MIGA2 family with sequence similarity 73, member B in Sus scrofa

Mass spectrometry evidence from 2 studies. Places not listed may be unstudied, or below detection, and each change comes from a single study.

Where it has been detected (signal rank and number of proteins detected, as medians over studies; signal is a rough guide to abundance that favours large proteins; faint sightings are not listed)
- heart left ventricle: no. 1800 of 3500 (1 study)
- right ventricle: no. 2600 of 5000 (1 study)
- right atrium: no. 3000 of 5200 (1 study)
- left ventricle: no. 3000 of 5000 (1 study)
- left atrium: no. 3100 of 5200 (1 study)